# Clostridioides difficile ccpA – Transcriptional regulator, LacI family

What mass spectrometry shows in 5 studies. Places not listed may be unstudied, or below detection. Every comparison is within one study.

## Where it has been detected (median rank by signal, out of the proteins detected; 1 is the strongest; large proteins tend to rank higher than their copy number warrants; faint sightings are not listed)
* cultured cells	no. 410 of 1600 (3 studies, 360 to 700)
* spores	no. 350 of 1100 (1 study)
* cultured cells (Clostridioides difficile with Agathobacter rectalis)	no. 640 of 1700 (1 study)

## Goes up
* spores of Clostridioides difficile 630 vs vegetative cells of Clostridioides difficile 630 grown in culture; spores vs vegetative cells: 9.7× (n=3)